## Charged multivesicular body protein 2b (C01A2.4) in Caenorhabditis elegans

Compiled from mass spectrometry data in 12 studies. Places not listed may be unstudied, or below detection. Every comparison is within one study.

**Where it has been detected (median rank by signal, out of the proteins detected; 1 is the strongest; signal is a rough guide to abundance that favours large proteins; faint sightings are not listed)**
• whole organism	#2100 of 3800 (5 studies, 1400 to 2600)
• young adult	#2700 of 5400 (1 study)
• whole body	#2800 of 5100 (4 studies, 2200 to 3200)

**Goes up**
• soluble fraction of lysate from non-synchronized hsp-17 deletion Caenorhabditis elegans heated at 37 °C; added Sip1 vs no added chaperone: quantified only in plus Sip1 (n=4)
• whole adult C. elegans worms; day 5 vs day 1 of adulthood, wild type: 1.9× (n=4)
• whole adult C. elegans worms; day 15 vs day 1 of adulthood, wild type: 1.7× (n=4)
• whole adult C. elegans worms; daf-2(e1370) vs wild type, both at day 15 of adulthood: 1.5× (n=4)
• 1-day-old adult Caenorhabditis elegans wild-type worms; cisplatin (300 ug/ml, 6 h) vs untreated: 2.5× (n=4)
• 1-day-old adult Caenorhabditis elegans sek-1 mutant worms; cisplatin (300 ug/ml, 6 h) vs untreated, in sek-1 mutants: 1.4× (n=4)

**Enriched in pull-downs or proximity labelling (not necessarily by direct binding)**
• TurboID proximity-labelling pull-downs from adult Caenorhabditis elegans; TurboID::NPP-14 pull-down vs TurboID::PIE-1 3'UTR control: 4.1× (n=3)